## Leucine rich repeats and calponin homology domain containing 1 (LRCH1) in Sus scrofa [A0A287A2G7]

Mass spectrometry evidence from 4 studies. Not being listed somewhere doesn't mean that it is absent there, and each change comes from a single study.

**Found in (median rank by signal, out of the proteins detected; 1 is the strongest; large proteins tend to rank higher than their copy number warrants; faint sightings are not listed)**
proximal colon; no. 1800 of 3500 (1 study)
lung; no. 3500 of 6100 (1 study)
endometrium; no. 3400 of 5100 (1 study)
pancreatic ductal organoids; no. 4400 of 8300 (1 study)